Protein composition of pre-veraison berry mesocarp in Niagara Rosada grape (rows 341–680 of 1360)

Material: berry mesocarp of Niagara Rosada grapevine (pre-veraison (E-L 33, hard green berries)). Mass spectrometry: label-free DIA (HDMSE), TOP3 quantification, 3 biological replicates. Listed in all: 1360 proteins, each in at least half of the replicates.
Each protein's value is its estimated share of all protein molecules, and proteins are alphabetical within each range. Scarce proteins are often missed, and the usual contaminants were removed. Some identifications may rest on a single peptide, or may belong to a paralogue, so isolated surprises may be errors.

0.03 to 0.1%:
gene	accession	description
ACO3	D7TB93	1-aminocyclopropane-1-carboxylic acid oxidase 3
atp8	B6VJW7	H(+)-transporting two-sector ATPase
CHS	A2ICC5	Chalcone synthase
CHS3	Q8W3P6	Chalcone synthase
EIF6	A5BR49	Eukaryotic translation initiation factor 6
GER6	A8QK92	Germin-like protein
petD	Q0ZIY8	Cytochrome b6-f complex subunit 4
PFK	D7STJ8	ATP-dependent 6-phosphofructokinase
psaA	Q0ZJ20	Photosystem I P700 chlorophyll a apoprotein A1
psaC	B6VJW4	Photosystem I iron-sulfur center
PURA	D7TI00	Adenylosuccinate synthetase, chloroplastic
THI1-1	F6H9A9	Thiamine thiazole synthase 1, chloroplastic
VIT_00s0203g00200	F6I746	Usp domain-containing protein
VIT_00s0260g00060	D7UDY0	Peptidylprolyl isomerase
VIT_00s0346g00080	D7TRR8	PKS_ER domain-containing protein
VIT_00s0389g00020	F6HRJ2	ACOX domain-containing protein
VIT_00s0480g00060	F6I2B7	Tyrosinase_Cu-bd domain-containing protein
VIT_00s0615g00020	D7ST12	PKS_ER domain-containing protein
VIT_00s2851g00010	F6I2J2	STI1 domain-containing protein
VIT_01s0010g00680	F6HGF1	HATPase_c domain-containing protein
VIT_01s0010g02460	F6HG44	Glyceraldehyde-3-phosphate dehydrogenase
VIT_01s0010g02670	D7TAP7	3-oxoacyl-[acyl-carrier-protein] reductase
VIT_01s0010g02900	D7TAR8	Proteasome subunit beta
VIT_01s0011g00690	F6HF82	UDP-glucose 6-dehydrogenase
VIT_01s0011g02180	F6HF46	RRM domain-containing protein
VIT_01s0011g02200	A5AP38	Glutamine synthetase
VIT_01s0011g03690	F6HEV9	Usp domain-containing protein
VIT_01s0026g00240	D7TNQ7	PABS domain-containing protein
VIT_01s0026g01640	D7TNE5	PHB domain-containing protein
VIT_01s0127g00260	D7TDJ3	ATP citrate synthase
VIT_01s0127g00440	F6HHV7	ADP-ribosylation factor
VIT_01s0127g00560	F6HHU9	protein-disulfide reductase
VIT_01s0127g00810	D7TDE3	AP complex subunit sigma
VIT_01s0137g00420	D7SME1	Proteasome subunit beta
VIT_01s0146g00110	D7U5Y4	Peptidyl-prolyl cis-trans isomerase
VIT_01s0150g00160	D7TFJ1	Cytochrome b-c1 complex subunit Rieske, mitochondrial
VIT_01s0150g00310	D7TFK6	40S ribosomal protein S27
VIT_02s0025g00280	F6HUM9	HATPase_c domain-containing protein
VIT_02s0025g00640	D7TV84	Reticulon-like protein
VIT_02s0025g00900	F6HUQ8	6-phosphogluconate dehydrogenase, decarboxylating
VIT_02s0025g01330	D7TVE6	Rhamnogalacturonase A/B/Epimerase-like pectate lyase domain-containing protein
VIT_02s0025g02140	F6HU55	Luminal-binding protein 5
VIT_02s0025g04580	D7TW88	Hydroxymethylglutaryl-CoA synthase
VIT_02s0033g00420	F6I063	40S ribosomal protein S28
VIT_02s0033g01060	D7U3X7	Methanol O-anthraniloyltransferase
VIT_02s0109g00080	F6H7Q2	Phosphoribulokinase
VIT_02s0154g00320	F6HPA4	AAI domain-containing protein
VIT_03s0017g01060	D7TU83	Peptidylprolyl isomerase
VIT_03s0017g01760	F6HTM6	Gamma aminobutyrate transaminase 3, chloroplastic
VIT_03s0017g02330	F6HTQ1	Coproporphyrinogen oxidase
VIT_03s0038g00670	A5BDH7	Fructose-bisphosphate aldolase
VIT_03s0038g00800	D7U5G1	Aldo_ket_red domain-containing protein
VIT_03s0038g01780	F6I134	Triosephosphate isomerase, chloroplastic
VIT_03s0038g02090	F6I115	PLCXc domain-containing protein
VIT_03s0038g02230	F6I109	Subtilisin-like protease SBT1.6
VIT_03s0038g03220	F6I0V8	LysM domain-containing protein
VIT_03s0038g04040	F6I0Q2	N-acyl-aliphatic-L-amino acid amidohydrolase
VIT_03s0038g04350	D7U4M5	AAA domain-containing protein
VIT_03s0038g04420	D7U4L8	J domain-containing protein
VIT_03s0038g04490	F6I0M3	diaminopimelate decarboxylase
VIT_03s0038g04680	D7U4J5	NmrA domain-containing protein
VIT_03s0063g00070	F6HQ88	Polyadenylate-binding protein
VIT_03s0063g00860	F6HQE0	Carboxypeptidase
VIT_03s0063g01110	F6HQF0	Semialdhyde_dh domain-containing protein
VIT_03s0063g02100	D7TPX8	Dolichyl-diphosphooligosaccharide--protein glycosyltransferase 48 kDa subunit
VIT_03s0088g01040	F6HBK5	Aminotran_1_2 domain-containing protein
VIT_03s0088g01170	D7T3J3	Proline iminopeptidase
VIT_03s0097g00530	F6HW56	Heat shock 70 kDa protein, mitochondrial
VIT_03s0097g00590	D7TY71	Mitochondrial import receptor subunit TOM40-1
VIT_03s0180g00010	F6I5Z3	Cysteine protease
VIT_04s0008g00810	A5AY31	Mitochondrial ATP synthase subunit G protein
VIT_04s0008g00820	F6H392	K Homology domain-containing protein
VIT_04s0008g01690	F6H3R7	CN hydrolase domain-containing protein
VIT_04s0008g01750	D7STV9	KH type-2 domain-containing protein
VIT_04s0008g01910	F6H2S4	Ferredoxin-like protein
VIT_04s0008g03050	F6H2W8	AA_kinase domain-containing protein
VIT_04s0008g04690	D7SUL9	AAA domain-containing protein
VIT_04s0008g05990	F6H3J8	Threonine synthase
VIT_04s0008g06040	F6H3U9	Aspartate aminotransferase
VIT_04s0023g00760	D7SPN0	Biotin carboxyl carrier protein of acetyl-CoA carboxylase
VIT_04s0023g03510	D7SNZ1	Ferredoxin--NADP reductase, chloroplastic
VIT_04s0023g03620	D7SNX7	VWFA domain-containing protein
VIT_04s0023g03690	D7SNX0	Proteasome subunit alpha type
VIT_04s0044g01130	D7U4F6	Alcohol dehydrogenase 1
VIT_04s0044g01750	F6I0C1	Thioredoxin reductase
VIT_04s0069g00860	F6H9I1	Sarcosine oxidase
VIT_04s0159g00040	D7U187	Glutathione S-transferase 3, mitochondrial
VIT_05s0020g01180	D7T6C5	AAA domain-containing protein
VIT_05s0020g02850	D7T6T0	Glutaredoxin-dependent peroxiredoxin
VIT_05s0020g04080	F6HDT7	Acireductone dioxygenase 2
VIT_05s0029g00440	A5C101	RRM domain-containing protein
VIT_05s0051g00720	D7TS82	acetyl-CoA C-acyltransferase
VIT_05s0051g00830	F6HS67	Dihydroxy-acid dehydratase
VIT_05s0077g01070	F6H727	Usp domain-containing protein
VIT_05s0077g01210	D7SY46	dihydrolipoyl dehydrogenase
VIT_05s0077g01230	F6H737	small monomeric GTPase
VIT_05s0077g02140	F6H6Y0	Uncharacterized protein
VIT_05s0094g01520	D7T2N7	Water stress and hypersensitive response domain-containing protein
VIT_05s0094g01550	A5BXT5	Guanosine nucleotide diphosphate dissociation inhibitor
VIT_05s0124g00020	F6I3Q7	Isocitrate lyase
VIT_05s0124g00360	D7U8V6	Protein kinase domain-containing protein
VIT_05s0124g00390	F6I3S5	Pyruvate carboxyltransferase domain-containing protein
VIT_05s0124g00400	F6I3S6	Pyruvate carboxyltransferase domain-containing protein
VIT_06s0004g00040	F6GUS0	Transcription factor Pur-alpha 1
VIT_06s0004g00360	F6GUN5	Ribos_L4_asso_C domain-containing protein
VIT_06s0004g01510	D7SLA9	Lipoxygenase
VIT_06s0004g01750	F6GU89	LRRNT_2 domain-containing protein
VIT_06s0004g01910	F6GU55	ADP/ATP translocase
VIT_06s0004g02330	D7SL30	Assimilatory sulfite reductase (ferredoxin)
VIT_06s0004g02380	D7SL25	Epimerase domain-containing protein
VIT_06s0004g02620	A5BPT8	Phenylalanine ammonia-lyase
VIT_06s0004g02890	F6GU04	Protein disulfide-isomerase
VIT_06s0004g02900	D7SKY1	4-hydroxy-3-methylbut-2-en-1-yl diphosphate synthase (ferredoxin), chloroplastic
VIT_06s0004g03390	F6GTX6	Tetraspanin-3
VIT_06s0004g04060	A5ARE0	Glutelin type-D 1
VIT_06s0004g04200	D7SKK6	Ras-related protein RABE1c
VIT_06s0004g05920	A5B6U5	Proliferating cell nuclear antigen
VIT_06s0004g07060	F6GUM1	E1 ubiquitin-activating enzyme
VIT_06s0004g07110	D7SJS7	Gamma-interferon-inducible lysosomal thiol reductase
VIT_06s0004g07380	F6GUI7	[Acyl-carrier-protein] S-malonyltransferase
VIT_06s0004g08220	F6GU75	AAA domain-containing protein
VIT_06s0009g00850	F6HAA8	Str_synth domain-containing protein
VIT_06s0009g02230	A5ANX3	Cysteine proteinase inhibitor
VIT_06s0009g02790	D7T187	Amidohydro-rel domain-containing protein
VIT_06s0061g00750	D7SNA2	Superoxide dismutase
VIT_06s0061g01120	D7SN69	Epimerase domain-containing protein
VIT_06s0061g01300	A5BWG3	Arogenate dehydratase
VIT_07s0005g00070	F6HZ29	Methenyltetrahydrofolate cyclohydrolase
VIT_07s0005g00250	F6HZ37	CS domain-containing protein
VIT_07s0005g00730	F6HZ64	Pectinesterase
VIT_07s0005g00750	A5C6H7	Sucrose synthase
VIT_07s0005g00880	D7U2D2	Fumarate hydratase
VIT_07s0005g01530	D7U2J1	ATP-dependent Clp protease proteolytic subunit
VIT_07s0005g02010	D7U2N2	Nitrogen regulatory protein P-II-like
VIT_07s0005g02230	F6HZE2	S-adenosylmethionine synthase
VIT_07s0005g04240	D7U363	Mitochondrial import receptor subunit TOM9-2
VIT_07s0005g05160	A5BEF3	AAA domain-containing protein
VIT_07s0005g05850	D7U3G3	Uncharacterized protein
VIT_07s0031g01230	D7SW25	Ribosomal_L7Ae domain-containing protein
VIT_07s0031g01740	D7SW76	ATP synthase 24 kDa subunit, mitochondrial
VIT_07s0031g02560	D7SWF9	RCC1-like domain-containing protein
VIT_07s0031g03220	F6H4J1	Patellin-3
VIT_07s0104g00600	A5BV56	Elongation factor Tu
VIT_07s0129g00490	F6HSV1	Subtilisin-like protease SBT1.7
VIT_07s0289g00020	F6HRI0	2Fe-2S ferredoxin-type domain-containing protein
VIT_08s0007g00130	F6HLD8	Heat shock cognate 70 kDa protein
VIT_08s0007g00530	F6HL96	NAD(P)-bd_dom domain-containing protein
VIT_08s0007g03350	D7TJ67	Complex III subunit 9
VIT_08s0007g04400	F6HKF1	RNA helicase
VIT_08s0007g06190	F6HLL0	TBCC domain-containing protein 1
VIT_08s0007g06480	A5B0L5	PAP_fibrillin domain-containing protein
VIT_08s0007g06520	A5B0L2	Actin-97
VIT_08s0007g07260	D7TI76	Tubulin alpha chain
VIT_08s0032g00990	F6I3Q2	Uncharacterized protein
VIT_08s0032g01020	A5AFH3	ML domain-containing protein
VIT_08s0040g00470	A5B473	Calmodulin
VIT_08s0040g01140	D7TQS4	Carboxypeptidase
VIT_08s0040g01760	F6HR30	31 kDa ribonucleoprotein, chloroplastic
VIT_08s0040g02540	F6HQY5	Diaminopimelate epimerase
VIT_08s0040g03100	D7TQB0	GST N-terminal domain-containing protein
VIT_08s0040g03150	D7TQA5	L-ascorbate peroxidase
VIT_08s0056g00190	C5DB51	Pyruvate kinase
VIT_08s0056g00710	F6HMU5	HIT domain-containing protein
VIT_08s0056g00810	F6HMV2	GrpE protein homolog
VIT_09s0002g00810	D7TZN7	(S)-2-hydroxy-acid oxidase
VIT_09s0002g01710	D7TZW4	Coatomer subunit zeta
VIT_09s0002g02330	D7U016	Uncharacterized protein
VIT_09s0002g02400	F6HY30	PRA1 family protein
VIT_09s0002g04360	D7U0I4	CAAD domain-containing protein
VIT_09s0002g04810	F6HX23	Coatomer subunit beta'
VIT_09s0002g05730	F6HX77	Hydrolase_4 domain-containing protein
VIT_09s0002g07880	D7TZ79	H(+)-exporting diphosphatase
VIT_09s0070g00050	D7U865	40S ribosomal protein S12
VIT_10s0003g00890	F6HM73	Mg-protoporphyrin IX chelatase
VIT_10s0003g01240	D7TJL0	14_3_3 domain-containing protein
VIT_10s0003g01520	F6HMA9	60S ribosomal protein L11
VIT_10s0003g03070	F6HMJ0	3-oxoacyl-[acyl-carrier-protein] synthase
VIT_10s0003g03300	D7TK50	DUF538 domain-containing protein
VIT_10s0003g04180	F6HLU8	CSC1-like protein ERD4
VIT_10s0003g05020	D7TKK5	Obg-like ATPase 1
VIT_10s0003g05630	D7TKQ8	Coatomer subunit epsilon
VIT_10s0042g00800	D7TEW7	26S proteasome non-ATPase regulatory subunit 1 homolog
VIT_10s0071g00840	F6HVY9	DUF6817 domain-containing protein
VIT_10s0071g01060	F6HVY1	Pyruvate kinase
VIT_10s0116g01540	F6H7I9	Aminomethyltransferase
VIT_10s0405g00030	E0CNP0	Inositol-1-monophosphatase
VIT_11s0016g01070	A5CBB3	Thiol protease aleurain-like
VIT_11s0016g01380	D7TCH5	KH type-2 domain-containing protein
VIT_11s0016g01770	D7TCL2	Mitogen-activated protein kinase kinase 2
VIT_11s0016g01920	D7TCM7	RNA helicase
VIT_11s0016g02050	D7TB63	Nucleosome assembly protein 12
VIT_11s0016g03720	D7TBL7	Aspartate aminotransferase
VIT_11s0037g00080	F6HYI6	40S ribosomal protein S12
VIT_11s0037g00510	F6HYK6	Heat shock 70 kDa protein
VIT_11s0037g00570	F6HYK9	Spermidine hydroxycinnamoyl transferase
VIT_11s0037g00930	F6HYM8	GDP-L-fucose synthase
VIT_11s0052g00290	F6GXJ2	60S ribosomal protein L7-4
VIT_11s0052g01030	D7SQ96	Mitochondrial outer membrane protein porin 6
VIT_11s0206g00120	D7SSP3	Lipocln_cytosolic_FA-bd_dom domain-containing protein
VIT_12s0028g00320	A5BPB2	Chlorophyll a-b binding protein, chloroplastic
VIT_12s0028g00350	F6H5B8	T-complex protein 1 subunit epsilon
VIT_12s0028g01800	E0CTU6	60S ribosomal protein L11
VIT_12s0028g02220	F6H4Z9	UBC core domain-containing protein
VIT_12s0028g02650	A5BKD0	Ras-related protein Rab11B
VIT_12s0028g03130	E0CTI4	26S proteasome non-ATPase regulatory subunit 2 homolog
VIT_12s0028g03380	F6H5F0	ADP/ATP translocase
VIT_12s0035g01160	F6HK37	Leucine--tRNA ligase
VIT_12s0057g01470	D7TDB5	Ras-related protein RABB1c
VIT_12s0059g00890	F6HIC8	DLH domain-containing protein
VIT_12s0059g01560	D7TEF8	Protein disulfide-isomerase
VIT_12s0121g00230	F6I6R4	Fn3_like domain-containing protein
VIT_12s0134g00430	F6GXR1	Usp domain-containing protein
VIT_12s0178g00200	F6HJM9	Actin-101
VIT_13s0019g00510	F6HN88	Oxoglutarate dehydrogenase (succinyl-transferring)
VIT_13s0019g00520	D7TLX7	Ras-related protein RABE1c
VIT_13s0019g00840	A5BIN1	UDP-glucuronate decarboxylase
VIT_13s0019g01240	A5BXV1	Actin-1
VIT_13s0019g02360	F6HNT7	Delta-1-pyrroline-5-carboxylate synthase
VIT_13s0019g03170	F6HNM6	SHSP domain-containing protein
VIT_13s0019g03860	A5AY42	ATP synthase subunit d, mitochondrial
VIT_13s0019g05370	F6HNA5	Histone H2B
VIT_13s0064g00440	F6HBC7	Methyltransferase
VIT_13s0067g00550	F6HCE0	Clathrin light chain
VIT_13s0067g00900	A5C0R5	Phosphoinositide phospholipase C
VIT_13s0067g02950	D7T4C9	Macro domain-containing protein
VIT_13s0067g02990	F6HC76	Superoxide dismutase
VIT_13s0067g03800	F6HC13	Cytochrome c oxidase subunit 6b-1
VIT_13s0073g00560	D7T3A9	Uncharacterized protein
VIT_13s0156g00180	D7TNT9	Citrate synthase
VIT_14s0006g01410	D7TSR0	PfkB domain-containing protein
VIT_14s0006g02020	F6HSN0	NADH dehydrogenase [ubiquinone] iron-sulfur protein 1, mitochondrial
VIT_14s0006g02240	F6HSN5	2-hydroxyacyl-CoA lyase
VIT_14s0006g02720	Q539E7	Plastid hexose transporter
VIT_14s0006g03040	D7TT38	Ubiquitin receptor RAD23
VIT_14s0030g01670	F6HTU0	PCI domain-containing protein
VIT_14s0030g01820	D7TUM1	ER membrane protein complex subunit 2
VIT_14s0066g00140	F6HUS8	RRM domain-containing protein
VIT_14s0066g00220	F6HUT0	Elongation factor Tu
VIT_14s0066g00340	F6HUT8	GHMP_kinases_N domain-containing protein
VIT_14s0066g00960	A5B8K3	Glutaredoxin domain-containing protein
VIT_14s0066g02380	A5AEQ0	Protein transport protein SEC13-like B
VIT_14s0068g01260	F6H440	Mitochondrial phosphate carrier protein 3, mitochondrial
VIT_14s0068g02030	D7SVQ2	Mitochondrial import receptor subunit TOM20
VIT_14s0083g01100	F6GVV2	UDP-arabinopyranose mutase
VIT_14s0108g00010	A5BE54	Mitochondrial outer membrane protein porin of 34 kDa
VIT_14s0108g00080	A5ACR7	V-type proton ATPase subunit
VIT_14s0108g01140	F6H5V7	GOLD domain-containing protein
VIT_14s0108g01560	D7SXJ4	Alpha-1,4 glucan phosphorylase
VIT_14s0128g00380	D7U1Z7	Protein YIP
VIT_15s0021g00480	D7SM53	Dynamin-related protein 1E
VIT_15s0021g00640	D7SM46	Ras-related protein RABH1b
VIT_15s0021g02050	F6GV85	Phosphoglycerate mutase-like protein 1
VIT_15s0021g02230	D7SLU3	T-complex protein 1 subunit alpha
VIT_15s0024g00070	F6I5I7	Methylenetetrahydrofolate reductase
VIT_15s0045g01310	D7U5T7	UMP-CMP kinase
VIT_15s0046g03670	D7UC26	Malic enzyme
VIT_15s0048g00350	D0VBC7	3-phosphoshikimate 1-carboxyvinyltransferase
VIT_15s0048g01390	F6I347	Abhydrolase_3 domain-containing protein
VIT_15s0048g02350	D7U851	PHB domain-containing protein
VIT_16s0013g00620	D7U762	Peptide-methionine (S)-S-oxide reductase
VIT_16s0022g02100	D7T1V9	Embryo-specific protein ATS3B
VIT_16s0022g02200	F6HAR0	Subtilisin-like protease SBT1.3
VIT_16s0039g01680	D7T7L7	Phosphoenolpyruvate carboxykinase (ATP)
VIT_16s0050g00080	A5C962	Remorin
VIT_16s0050g00380	F6H6N2	Tubulin beta chain
VIT_16s0050g00870	F6H6F0	C2 domain-containing protein
VIT_16s0050g01160	F6H6C2	S10_plectin domain-containing protein
VIT_16s0050g01490	E0CUS6	Uncharacterized protein
VIT_16s0050g02240	F6H6H6	CAAD domain-containing protein
VIT_16s0098g00610	F6H7A7	SAM domain-containing protein
VIT_16s0098g00830	E0CVD7	NAC-A/B domain-containing protein
VIT_16s0098g01200	E0CVA1	Probable 6-phosphogluconolactonase
VIT_16s0098g01630	E0CV68	Importin N-terminal domain-containing protein
VIT_16s0100g01280	A5C997	Cytochrome b5 heme-binding domain-containing protein
VIT_17s0000g00160	D7SH83	Glycine--tRNA ligase
VIT_17s0000g00340	F6GT40	ATP-dependent Clp protease ATP-binding subunit ClpA-like CD4B, chloroplastic
VIT_17s0000g00400	F6GT37	Mitochondrial phosphate carrier protein 3, mitochondrial
VIT_17s0000g01240	F6GSW3	Gamma carbonic anhydrase-like 2, mitochondrial
VIT_17s0000g01730	D7SGV3	Adenylate kinase
VIT_17s0000g02010	F6GSP3	Protein kinase domain-containing protein
VIT_17s0000g02860	F6GTT4	Tr-type G domain-containing protein
VIT_17s0000g04490	F6GTG4	Rhodanese domain-containing protein
VIT_17s0000g04540	F6GTG3	Phosphopyruvate hydratase
VIT_17s0000g04660	D7SIR1	Agmatine deiminase
VIT_17s0000g06270	F6GT74	Malate dehydrogenase
VIT_17s0000g06280	F6GT73	Geranylgeranyl diphosphate reductase
VIT_17s0000g06350	A5AEI0	Chlorophyll a-b binding protein, chloroplastic
VIT_17s0000g06670	A5B605	Eukaryotic translation initiation factor 5A
VIT_17s0000g06980	A5C4J2	40S ribosomal protein S19-3
VIT_17s0000g07300	D7SI12	ATP synthase subunit gamma
VIT_17s0000g07640	D7SHY4	NTP_transferase domain-containing protein
VIT_17s0000g08890	D7SHM5	Cell division cycle protein 48-like
VIT_17s0000g09370	F6GTR5	Elongation factor Tu
VIT_17s0000g10250	D7SHA5	PCI domain-containing protein
VIT_17s0053g00120	D7TXP9	Succinate--CoA ligase
VIT_18s0001g00470	E0CQT6	L-ascorbate oxidase-like
VIT_18s0001g00810	F6H0D5	Methyltransferase
VIT_18s0001g01490	A5ASV7	GFO_IDH_MocA domain-containing protein
VIT_18s0001g02470	F6H0K6	L-ascorbate peroxidase
VIT_18s0001g02550	A5B0X9	Delta-aminolevulinic acid dehydratase
VIT_18s0001g03080	F6H0S4	LysM domain-containing protein
VIT_18s0001g03430	E0CR99	Fe2OG dioxygenase domain-containing protein
VIT_18s0001g03660	D7TL78	ACT domain-containing protein
VIT_18s0001g05180	F6H0V8	Fn3_like domain-containing protein
VIT_18s0001g05720	E0CRL1	14_3_3 domain-containing protein
VIT_18s0001g07280	F6H116	Glucose-6-phosphate isomerase
VIT_18s0001g07690	F6H144	Uncharacterized protein
VIT_18s0001g07710	F6H145	BEACH domain-containing protein B
VIT_18s0001g07960	F6GZK4	Serine hydroxymethyltransferase
VIT_18s0001g09220	E0CP35	Adenine phosphoribosyltransferase
VIT_18s0001g09360	F6GZN7	Subtilisin-like protease SBT1.7
VIT_18s0001g09420	F6GZN9	PRISE-like Rossmann-fold domain-containing protein
VIT_18s0001g09460	E0CP56	Snakin-1
VIT_18s0001g10170	A5B5N0	Polyadenylate-binding protein
VIT_18s0001g10780	A5B894	Succinate dehydrogenase subunit 5, mitochondrial
VIT_18s0001g10820	A5C6V1	MPN domain-containing protein
VIT_18s0001g11710	F6H029	33 kDa subunit of oxygen evolving system of photosystem II
VIT_18s0001g12250	E0CQ27	PCI domain-containing protein
VIT_18s0001g12730	A5C3G7	Gamma carbonic anhydrase 1, mitochondrial
VIT_18s0001g12760	F6H059	Proteasome subunit alpha type
VIT_18s0001g12800	F6H060	Epimerase domain-containing protein
VIT_18s0001g13230	E0CPF1	Beta-galactosidase
VIT_18s0001g13430	F6GZQ1	Coatomer subunit alpha
VIT_18s0001g14500	E0CQ80	HATPase_c domain-containing protein
VIT_18s0001g15410	E0CQN2	alcohol dehydrogenase
VIT_18s0041g00420	F6I408	CRAL-TRIO domain-containing protein
VIT_18s0076g00360	D7SSC2	Serine decarboxylase
VIT_18s0122g00960	D7UDC9	Glyceraldehyde-3-phosphate dehydrogenase
VIT_18s0122g01320	D7UD99	Catalase
VIT_19s0014g00290	F6H2K4	UDP-glucose 4,6-dehydratase
VIT_19s0014g01020	F6H1W7	Plug_translocon domain-containing protein
VIT_19s0014g01160	F6H2M2	Ras-related protein RIC2
VIT_19s0014g01460	F6H2P3	UBC core domain-containing protein
VIT_19s0014g01570	A5ADJ5	RRM domain-containing protein
VIT_19s0014g02750	E0CSK6	Vesicle-fusing ATPase
VIT_19s0014g02890	E0CSM0	Thioredoxin domain-containing protein
VIT_19s0014g03660	F6H2E4	Chlorophyll a-b binding protein, chloroplastic
VIT_19s0090g00280	F6HEJ3	RRM domain-containing protein
VIT_19s0090g01320	D7T850	Cell division protein FtsZ-like 1, chloroplastic
VIT_19s0177g00310	F6H9B6	Tryptophan synthase